MYOM3 Myomesin-3, Homo sapiens [Q5VTT5]

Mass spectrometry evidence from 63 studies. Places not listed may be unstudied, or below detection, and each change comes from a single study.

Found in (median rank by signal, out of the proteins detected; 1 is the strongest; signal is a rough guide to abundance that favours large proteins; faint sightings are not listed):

- left atrial appendage; rank 60 of 2200 (1 study)
- skeletal muscle fibers; rank 87 of 2200 (7 studies, 52 to 250)
- heart left ventricle; rank 110 of 3100 (5 studies, 85 to 170)
- soleus muscle; rank 130 of 4700 (2 studies, 130 to 140)
- type 1 skeletal muscle fibers; rank 110 of 1900 (1 study)
- myocardium; rank 150 of 2800 (1 study)
- interventricular septum; rank 210 of 5400 (1 study)
- skeletal muscle; rank 140 of 2000 (16 studies, middle half 90 to 170)
- left ventricle; rank 230 of 5000 (5 studies, 76 to 480)
- right atrium; rank 250 of 5200 (2 studies, 220 to 280)
- heart; rank 180 of 2800 (5 studies, 180 to 530)
- left atrium; rank 290 of 5300 (1 study)
- type 2 skeletal muscle fibers; rank 220 of 1900 (1 study)
- muscle-tendon tissue; rank 330 of 3000 (1 study)
- right atrial appendage; rank 410 of 3900 (1 study)
- temporal lobe; rank 780 of 3800 (1 study)
- left ventricle myocardium; rank 700 of 2700 (2 studies, 110 to 1300)
- decidua; rank 660 of 1900 (1 study)
- tonsil; rank 1100 of 2200 (1 study)
- midbrain organoids; rank 2000 of 6300 (1 study)
- right ventricle myocardium; rank 1400 of 2600 (1 study)
- anus; rank 1500 of 2600 (1 study)
- mitral valve; rank 1700 of 3000 (1 study)
- skull bone marrow; rank 2400 of 4300 (1 study)
- oral squamous cell carcinoma; rank 2800 of 4600 (1 study)
- head and neck squamous cell carcinoma tumor; rank 5700 of 9200 (1 study)

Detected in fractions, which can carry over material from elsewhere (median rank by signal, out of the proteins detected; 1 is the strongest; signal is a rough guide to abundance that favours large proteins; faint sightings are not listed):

- skeletal muscle, mitochondria-enriched fraction; rank 150 of 1100 (1 study)
- blood plasma, depleted of abundant proteins; rank 300 of 2200 (2 studies, 140 to 450)
- MDA-MB-231 cells, mitochondria; rank 330 of 2100 (1 study)

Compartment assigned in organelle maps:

- nucleus (UniProt gives cytoplasm and myofibril); NCI-H2009 cells
- cytosol; NCI-H727 cells

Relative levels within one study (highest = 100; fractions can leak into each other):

- MDA-MB-231 cells mitochondria 100, T47D cells mitochondria 31, MCF-12F cells mitochondria 1

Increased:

- testosterone, follistatin and myokine cocktail combined vs untreated [human embryonic stem cell-derived skeletal muscle myotubes (GENEA016 line) differentiated in culture]: 4.1-fold (n=3)
- follistatin vs untreated [human embryonic stem cell-derived skeletal muscle myotubes (GENEA016 line) differentiated in culture]: 3.9-fold (n=3)
- IGF1 supplementation vs none, day 3 of differentiation [primary human myotubes differentiated in culture from skeletal muscle myoblasts in serum-free medium]: 1.7-fold (n=4)
- IGF1 supplementation vs none, day 5 of differentiation [primary human myotubes differentiated in culture from skeletal muscle myoblasts in serum-free medium]: 2.7-fold (n=4)
- IGF1 supplementation vs none, day 7 of differentiation [primary human myotubes differentiated in culture from skeletal muscle myoblasts in serum-free medium]: 1.7-fold (n=4)
- IGF1 supplementation vs none, day 8 of differentiation [primary human myotubes differentiated in culture from skeletal muscle myoblasts in serum-free medium]: 2.3-fold (n=4); this study has 3 more such comparisons

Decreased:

- HCMV lacking UL148 and UL148D vs wild-type HCMV [cell surface of human HF-TERT fibroblasts infected with HCMV for 72 h]: 1.8-fold (n=2)

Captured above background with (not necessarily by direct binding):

- NS2A BioID vs negative control [BioID proximity-labelled proteins from human T-REx HEK293 cells]: 9.3-fold (n=3)

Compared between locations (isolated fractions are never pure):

- type II vs type I fibers, before training [Homo sapiens skeletal muscle]: 2.2-fold lower (n=12)
- type II vs type I fibers, before training [Homo sapiens skeletal muscle]: 2.6-fold lower (n=12)
- fast-twitch vs slow-twitch fibers, before training [Homo sapiens skeletal muscle fibers]: 2.1-fold lower (n=5)
- type 2 vs type 1 fibres, before training [Homo sapiens]: 1.7-fold lower (n=5)

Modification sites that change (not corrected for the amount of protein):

- K1086 ubiquitylation (GlyGly on lysine) (Q5VTT5): atrial fibrillation vs sinus rhythm [left atrial appendage tissue of patients undergoing cardiac valve surgery]: 1.9-fold lower (n=3)
- K1299 ubiquitylation (GlyGly on lysine) (Q5VTT5): atrial fibrillation vs sinus rhythm [left atrial appendage tissue of patients undergoing cardiac valve surgery]: 1.7-fold lower (n=3)
- K253 ubiquitylation (GlyGly on lysine) (Q5VTT5): atrial fibrillation vs sinus rhythm [left atrial appendage tissue of patients undergoing cardiac valve surgery]: 3-fold lower (n=3)
- K263 ubiquitylation (GlyGly on lysine) (Q5VTT5): atrial fibrillation vs sinus rhythm [left atrial appendage tissue of patients undergoing cardiac valve surgery]: 2.9-fold lower (n=3)
- K320 ubiquitylation (GlyGly on lysine) (Q5VTT5): atrial fibrillation vs sinus rhythm [left atrial appendage tissue of patients undergoing cardiac valve surgery]: 1.7-fold lower (n=3)
- K476 ubiquitylation (GlyGly on lysine) (Q5VTT5): atrial fibrillation vs sinus rhythm [left atrial appendage tissue of patients undergoing cardiac valve surgery]: 1.9-fold lower (n=3)
- K538 ubiquitylation (GlyGly on lysine) (Q5VTT5): atrial fibrillation vs sinus rhythm [left atrial appendage tissue of patients undergoing cardiac valve surgery]: 4.2-fold lower (n=3)
- K639 ubiquitylation (GlyGly on lysine) (Q5VTT5): atrial fibrillation vs sinus rhythm [left atrial appendage tissue of patients undergoing cardiac valve surgery]: 2.1-fold lower (n=3)
- K667 ubiquitylation (GlyGly on lysine) (Q5VTT5): atrial fibrillation vs sinus rhythm [left atrial appendage tissue of patients undergoing cardiac valve surgery]: 2.7-fold lower (n=3)
- K721 ubiquitylation (GlyGly on lysine) (Q5VTT5): atrial fibrillation vs sinus rhythm [left atrial appendage tissue of patients undergoing cardiac valve surgery]: 2.5-fold lower (n=3)
- K724 ubiquitylation (GlyGly on lysine) (Q5VTT5): atrial fibrillation vs sinus rhythm [left atrial appendage tissue of patients undergoing cardiac valve surgery]: 3.2-fold lower (n=3)
- K760 ubiquitylation (GlyGly on lysine) (Q5VTT5): atrial fibrillation vs sinus rhythm [left atrial appendage tissue of patients undergoing cardiac valve surgery]: 1.6-fold lower (n=3)
- S349 phosphorylation (Q5VTT5): advanced heart failure vs non-failing control [left ventricle myocardium of adult humans]: 1.7-fold higher (n=8)